Title: Cytochrome oxidase c assembly-domain-containing protein (NCU05551), Neurospora crassa [Q7S712]

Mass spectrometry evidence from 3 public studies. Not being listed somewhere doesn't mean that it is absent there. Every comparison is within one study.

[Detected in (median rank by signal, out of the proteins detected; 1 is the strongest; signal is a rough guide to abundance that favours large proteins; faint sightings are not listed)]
  cultured cells — rank 1100 of 3200 (2 studies)
  conidia — rank 1600 of 3600 (1 study)
  mycelium — rank 2400 of 3600 (1 study)